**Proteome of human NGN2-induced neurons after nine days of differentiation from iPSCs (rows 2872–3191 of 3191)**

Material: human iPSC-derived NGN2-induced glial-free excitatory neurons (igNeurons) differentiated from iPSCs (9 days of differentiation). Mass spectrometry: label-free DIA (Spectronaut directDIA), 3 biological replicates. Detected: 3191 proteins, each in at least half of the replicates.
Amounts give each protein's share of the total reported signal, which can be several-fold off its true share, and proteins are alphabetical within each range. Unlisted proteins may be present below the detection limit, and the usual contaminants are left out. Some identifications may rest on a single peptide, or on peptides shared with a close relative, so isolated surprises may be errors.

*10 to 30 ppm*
ACOX1 (Peroxisomal acyl-coenzyme A oxidase 1); ALG1 (Chitobiosyldiphosphodolichol beta-mannosyltransferase); ANAPC1 (Anaphase-promoting complex subunit 1); AQR (RNA helicase aquarius); ARHGEF12 (Rho guanine nucleotide exchange factor 12); ARMCX1 (Armadillo repeat-containing X-linked protein 1); ATP2B4 (Plasma membrane calcium-transporting ATPase 4); BRCC3 (Lys-63-specific deubiquitinase BRCC36); CACNA1E (Voltage-dependent R-type calcium channel subunit alpha-1E); CARMIL3 (Capping protein, Arp2/3 and myosin-I linker protein 3); CDH13 (Cadherin-13); COASY (Bifunctional coenzyme A synthase); CUL4A (Cullin-4A); DAGLB (Diacylglycerol lipase-beta); DGLUCY (D-glutamate cyclase, mitochondrial); DHX38 (Pre-mRNA-splicing factor ATP-dependent RNA helicase PRP16); DIMT1 (Dimethyladenosine transferase); DNAAF5 (Dynein axonemal assembly factor 5); DNMT1 (DNA (cytosine-5)-methyltransferase 1); DPF2 (Zinc finger protein ubi-d4); DTNA (Dystrobrevin alpha); EHBP1 (EH domain-binding protein 1); ELP2 (Elongator complex protein 2); EPB41L5 (Band 4.1-like protein 5); EPCAM (Epithelial cell adhesion molecule); EPPK1 (Epiplakin); FABP7 (Fatty acid-binding protein, brain); FAM120A (Constitutive coactivator of PPAR-gamma-like protein 1); FANCI (Fanconi anemia group I protein).
GABRA3 (Gamma-aminobutyric acid receptor subunit alpha-3); GALNT7 (N-acetylgalactosaminyltransferase 7); GLA (Alpha-galactosidase A); GLYR1 (Cytokine-like nuclear factor N-PAC); GTF3C4 (General transcription factor 3C polypeptide 4); HMOX1 (Heme oxygenase 1); HTT (Huntingtin); IRF2BPL (Probable E3 ubiquitin-protein ligase IRF2BPL); LAS1L (Ribosomal biogenesis protein LAS1L); LRRN1 (Leucine-rich repeat neuronal protein 1); MCM7 (DNA replication licensing factor MCM7); MEST (Mesoderm-specific transcript homolog protein); MLYCD (Malonyl-CoA decarboxylase, mitochondrial); MRI1 (Methylthioribose-1-phosphate isomerase); MRM3 (rRNA methyltransferase 3, mitochondrial); NBAS (NBAS subunit of NRZ tethering complex); NID1 (Nidogen-1); NMD3 (60S ribosomal export protein NMD3); NUDT16 (U8 snoRNA-decapping enzyme); OGFR (Opioid growth factor receptor); PANX1 (Pannexin-1); PDS5A (Sister chromatid cohesion protein PDS5 homolog A); PIK3R4 (Phosphoinositide 3-kinase regulatory subunit 4); PITPNM1 (Membrane-associated phosphatidylinositol transfer protein 1); PITRM1 (Presequence protease, mitochondrial); PNKP (Bifunctional polynucleotide phosphatase/kinase); PPP3R1 (Calcineurin subunit B type 1); PSME4 (Proteasome activator complex subunit 4); PSMG1 (Proteasome assembly chaperone 1).
PTP4A2 (Protein tyrosine phosphatase type IVA 2); PTPN12 (Tyrosine-protein phosphatase non-receptor type 12); PUM1 (Pumilio homolog 1); PUM2 (Pumilio homolog 2); RAD21 (Double-strand-break repair protein rad21 homolog); RCL1 (RNA 3'-terminal phosphate cyclase-like protein); RFC4 (Replication factor C subunit 4); RPRD2 (Regulation of nuclear pre-mRNA domain-containing protein 2); SARS2 (Serine--tRNA ligase, mitochondrial); SEH1L (Nucleoporin SEH1); SLC7A3 (Cationic amino acid transporter 3); SMARCAD1 (SWI/SNF-related matrix-associated actin-dependent regulator of chromatin subfamily A containing DEAD/H box 1); SQLE (Squalene monooxygenase); TBL3 (Transducin beta-like protein 3); TELO2 (Telomere length regulation protein TEL2 homolog); TERF2IP (Telomeric repeat-binding factor 2-interacting protein 1); TGOLN2 (Trans-Golgi network integral membrane protein 2); THOC3 (THO complex subunit 3); TMEM132E (Transmembrane protein 132E); TSR1 (Pre-rRNA-processing protein TSR1 homolog); UBE2C (Ubiquitin-conjugating enzyme E2 C); USP15 (Ubiquitin carboxyl-terminal hydrolase 15); UTP20 (Small subunit processome component 20 homolog); WDHD1 (WD repeat and HMG-box DNA-binding protein 1); WDR36 (WD repeat-containing protein 36); WDR4 (tRNA (guanine-N(7)-)-methyltransferase non-catalytic subunit WDR4).

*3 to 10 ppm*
AATF (Protein AATF); ABCA3 (Phospholipid-transporting ATPase ABCA3); ABLIM2 (Actin-binding LIM protein 2); ACADSB (Short/branched chain specific acyl-CoA dehydrogenase, mitochondrial); ADI1 (Acireductone dioxygenase); ADSS1 (Adenylosuccinate synthetase isozyme 1); ANAPC5 (Anaphase-promoting complex subunit 5); APBB1 (Amyloid beta precursor protein binding family B member 1); APIP (Methylthioribulose-1-phosphate dehydratase); ARF1 (ADP-ribosylation factor 1); ARFIP2 (Arfaptin-2); ARG1 (Arginase-1); ARHGEF2 (Rho guanine nucleotide exchange factor 2); ARMCX4 (Armadillo repeat-containing X-linked protein 4); ASTN1 (Astrotactin-1); ATF7IP (Activating transcription factor 7-interacting protein 1); ATG9A (Autophagy-related protein 9A).
ATL3 (Atlastin-3); ATP6V1G1 (V-type proton ATPase subunit G 1); ATXN2 (Ataxin-2); AUH (Methylglutaconyl-CoA hydratase, mitochondrial); AZGP1 (Zinc-alpha-2-glycoprotein); BEND3 (BEN domain-containing protein 3); BID (BH3-interacting domain death agonist); BMS1 (Ribosome biogenesis protein BMS1 homolog); BRAT1 (Integrator complex assembly factor BRAT1); BTN2A1 (Butyrophilin subfamily 2 member A1); CAMK2A (Calcium/calmodulin-dependent protein kinase type II subunit alpha); CDC16 (Cell division cycle protein 16 homolog); CDK12 (Cyclin-dependent kinase 12); CDK7 (Cyclin-dependent kinase 7); CDK9 (Cyclin-dependent kinase 9); CDKAL1 (Threonylcarbamoyladenosine tRNA methylthiotransferase); CELF1 (CUGBP Elav-like family member 1).
CMBL (Carboxymethylenebutenolidase homolog); CNNM2 (Metal transporter CNNM2); COPS7A (COP9 signalosome complex subunit 7a); CRTAP (Cartilage-associated protein); CSNK1A1 (Casein kinase I isoform alpha); CWC27 (Spliceosome-associated protein CWC27 homolog); DCAF13 (DDB1- and CUL4-associated factor 13); DCUN1D5 (DCN1-like protein 5); DDX47 (Probable ATP-dependent RNA helicase DDX47); DDX54 (ATP-dependent RNA helicase DDX54); DHX57 (Putative ATP-dependent RNA helicase DHX57); DIRAS1 (GTP-binding protein Di-Ras1); DNAJC2 (DnaJ homolog subfamily C member 2); DNMT3B (DNA (cytosine-5)-methyltransferase 3B); DYNLT3 (Dynein light chain Tctex-type 3); EFHD2 (EF-hand domain-containing protein D2); EFNB2 (Ephrin-B2).
EHD3 (EH domain-containing protein 3); EHD4 (EH domain-containing protein 4); EIF1 (Eukaryotic translation initiation factor 1); EPHA3 (Ephrin type-A receptor 3); ERAL1 (GTPase Era, mitochondrial); EVI5L (EVI5-like protein); EXOC3 (Exocyst complex component 3); EXOSC3 (Exosome complex component RRP40); F2R (Proteinase-activated receptor 1); FAR1 (Fatty acyl-CoA reductase 1); FMNL2 (Formin-like protein 2); FNTA (Protein farnesyltransferase/geranylgeranyltransferase type-1 subunit alpha); GALNT17 (Polypeptide N-acetylgalactosaminyltransferase 17); GATAD2B (Transcriptional repressor p66-beta); GEMIN4 (Gem-associated protein 4); GFOD1 (Glucose-fructose oxidoreductase domain-containing protein 1); GJA1 (Gap junction alpha-1 protein).
GNB5 (Guanine nucleotide-binding protein subunit beta-5); GPC4 (Glypican-4); GPN1 (GPN-loop GTPase 1); GPRASP2 (G-protein coupled receptor-associated sorting protein 2); GRAMD1A (Protein Aster-A); GRIA4 (Glutamate receptor 4); GTF3C1 (General transcription factor 3C polypeptide 1); H1-4 (Histone H1.4); HCCS (Holocytochrome c-type synthase); HEATR6 (HEAT repeat-containing protein 6); HECTD1 (E3 ubiquitin-protein ligase HECTD1); HERC1 (Probable E3 ubiquitin-protein ligase HERC1); HERC2 (E3 ubiquitin-protein ligase HERC2); HERC4 (Probable E3 ubiquitin-protein ligase HERC4); HEXIM1 (Protein HEXIM1); HLA-C (HLA class I histocompatibility antigen, C alpha chain); HPCAL4 (Hippocalcin-like protein 4).
HPF1 (Histone PARylation factor 1); INTS14 (Integrator complex subunit 14); INTS4 (Integrator complex subunit 4); IPO11 (Importin-11); IPO8 (Importin-8); ITSN1 (Intersectin-1); JMJD1C (Probable JmjC domain-containing histone demethylation protein 2C); KEAP1 (Kelch-like ECH-associated protein 1); KIAA1143 (Uncharacterized protein KIAA1143); KIF11 (Kinesin-like protein KIF11); KIF2C (Kinesin-like protein KIF2C); KIFAP3 (Kinesin-associated protein 3); KNOP1 (Lysine-rich nucleolar protein 1); LAMA5 (Laminin subunit alpha-5); LARP4 (La-related protein 4); LEMD3 (Inner nuclear membrane protein Man1); LMNA (Prelamin-A/C).
LY6H (Lymphocyte antigen 6H); MAPK14 (Mitogen-activated protein kinase 14); MCMBP (Mini-chromosome maintenance complex-binding protein); MED29 (Mediator of RNA polymerase II transcription subunit 29); METTL1 (tRNA (guanine-N(7)-)-methyltransferase); MLH1 (DNA mismatch repair protein Mlh1); MPPED2 (Metallophosphoesterase MPPED2); MRPL17 (Large ribosomal subunit protein bL17m); MT-ND4 (NADH-ubiquinone oxidoreductase chain 4); MTARC1 (Mitochondrial amidoxime-reducing component 1); MTMR7 (Phosphatidylinositol-3-phosphate phosphatase MTMR7); NAA10 (N-alpha-acetyltransferase 10); NACC1 (Nucleus accumbens-associated protein 1); NAV2 (Neuron navigator 2); NCAPD2 (Condensin complex subunit 1); NIBAN2 (Protein Niban 2); NOC4L (Nucleolar complex protein 4 homolog).
NOL6 (Nucleolar protein 6); NOMO1 (BOS complex subunit NOMO1); NOP16 (Nucleolar protein 16); NSUN5 (28S rRNA (cytosine-C(5))-methyltransferase); NUDT1 (Oxidized purine nucleoside triphosphate hydrolase); NUP153 (Nuclear pore complex protein Nup153); NUP88 (Nuclear pore complex protein Nup88); OGDHL (2-oxoglutarate dehydrogenase-like, mitochondrial); ORC3 (Origin recognition complex subunit 3); ORC5 (Origin recognition complex subunit 5); PARD6B (Partitioning defective 6 homolog beta); PCID2 (PCI domain-containing protein 2); PCM1 (Pericentriolar material 1 protein); PDE10A (cAMP and cAMP-inhibited cGMP 3',5'-cyclic phosphodiesterase 10A); PDLIM1 (PDZ and LIM domain protein 1); PDLIM7 (PDZ and LIM domain protein 7); PHF6 (PHD finger protein 6).
PLS3 (Plastin-3); PNPLA6 (Patatin-like phospholipase domain-containing protein 6); POLA1 (DNA polymerase alpha catalytic subunit); POLE (DNA polymerase epsilon catalytic subunit A); POLR1B (DNA-directed RNA polymerase I subunit RPA2); POLRMT (DNA-directed RNA polymerase, mitochondrial); PPIG (Peptidyl-prolyl cis-trans isomerase G); PPP6R3 (Serine/threonine-protein phosphatase 6 regulatory subunit 3); PRMT2 (Protein arginine N-methyltransferase 2); PRRC2A (Protein PRRC2A); PSD3 (PH and SEC7 domain-containing protein 3); PSMG2 (Proteasome assembly chaperone 2); PTRH2 (Peptidyl-tRNA hydrolase 2, mitochondrial); PXDN (Peroxidasin homolog); QSOX2 (Sulfhydryl oxidase 2); RAD50 (DNA repair protein RAD50); RAVER1 (Ribonucleoprotein PTB-binding 1).
RCHY1 (RING finger and CHY zinc finger domain-containing protein 1); RFC5 (Replication factor C subunit 5); RHOG (Rho-related GTP-binding protein RhoG); RNASEH2A (Ribonuclease H2 subunit A); ROR1 (Inactive tyrosine-protein kinase transmembrane receptor ROR1); RPAP1 (RNA polymerase II-associated protein 1); RPS6KA1 (Ribosomal protein S6 kinase alpha-1); SALL4 (Sal-like protein 4); SCPEP1 (Retinoid-inducible serine carboxypeptidase); SDAD1 (Protein SDA1 homolog); SDK2 (Protein sidekick-2); SDR39U1 (Epimerase family protein SDR39U1); SEC24D (Protein transport protein Sec24D); SH3GL2 (Endophilin-A1); SHC3 (SHC-transforming protein 3); SKA3 (Spindle and kinetochore-associated protein 3); SLC4A7 (Sodium bicarbonate cotransporter 3).
SLX9 (Ribosome biogenesis protein SLX9 homolog); SMC4 (Structural maintenance of chromosomes protein 4); SNPH (Syntaphilin); SQSTM1 (Sequestosome-1); SRSF12 (Serine/arginine-rich splicing factor 12); STEEP1 (STING ER exit protein); STK39 (STE20/SPS1-related proline-alanine-rich protein kinase); STOM (Stomatin); SUPT6H (Transcription elongation factor SPT6); SYNE1 (Nesprin-1); SYNM (Synemin); SYT17 (Synaptotagmin-17); TENM4 (Teneurin-4); THOC2 (THO complex subunit 2); TMEFF2 (Tomoregulin-2); TOE1 (Target of EGR1 protein 1); TOMM34 (Mitochondrial import receptor subunit TOM34).
TOR1AIP2 (Torsin-1A-interacting protein 2); TPM1 (Tropomyosin alpha-1 chain); TRAFD1 (TRAF-type zinc finger domain-containing protein 1); TRMT1L (tRNA (guanine(27)-N(2))-dimethyltransferase); TTBK1 (Tau-tubulin kinase 1); TTI2 (TELO2-interacting protein 2); TXLNG (Gamma-taxilin); UBE2E2 (Ubiquitin-conjugating enzyme E2 E2); UTP14A (U3 small nucleolar RNA-associated protein 14 homolog A); VIRMA (Protein virilizer homolog); VPS18 (Vacuolar protein sorting-associated protein 18 homolog); VRTN (Vertnin); WAPL (Wings apart-like protein homolog); YARS2 (Tyrosine--tRNA ligase, mitochondrial); YBX3 (Y-box-binding protein 3); YEATS2 (YEATS domain-containing protein 2); ZNF281 (Zinc finger protein 281).
ZNF532 (Zinc finger protein 532); ZWILCH (Protein zwilch homolog); ZYG11B (Protein zyg-11 homolog B).

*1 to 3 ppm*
APC (Adenomatous polyposis coli protein); ARHGEF9 (Rho guanine nucleotide exchange factor 9); ATP2B2 (Plasma membrane calcium-transporting ATPase 2); BCL9 (B-cell CLL/lymphoma 9 protein); CTCF (Transcriptional repressor CTCF); LYAR (Cell growth-regulating nucleolar protein); MAGI1 (Membrane-associated guanylate kinase, WW and PDZ domain-containing protein 1); NTM (Neurotrimin); PDE4B (3',5'-cyclic-AMP phosphodiesterase 4B); PIK3C2A (Phosphatidylinositol 4-phosphate 3-kinase C2 domain-containing subunit alpha); POLR3A (DNA-directed RNA polymerase III subunit RPC1); RAB13 (Ras-related protein Rab-13); REPIN1 (DNA-binding protein REPIN1); SAFB (Scaffold attachment factor B1); SRGAP2 (SLIT-ROBO Rho GTPase-activating protein 2); STAT1 (Signal transducer and activator of transcription 1-alpha/beta); TP53BP2 (Apoptosis-stimulating of p53 protein 2); TRO (Trophinin); TTC38 (Tetratricopeptide repeat protein 38); URB2 (Unhealthy ribosome biogenesis protein 2 homolog); ZC3H11A (Zinc finger CCCH domain-containing protein 11A).

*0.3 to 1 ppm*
DDX19A (ATP-dependent RNA helicase DDX19A); GINS3 (DNA replication complex GINS protein PSF3); IMPACT (Protein IMPACT); IVNS1ABP (Influenza virus NS1A-binding protein); RNASEH2B (Ribonuclease H2 subunit B); TCEAL4 (Transcription elongation factor A protein-like 4); ZFAND5 (AN1-type zinc finger protein 5).

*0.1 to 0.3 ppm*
PCDHA6 (Protocadherin alpha-6).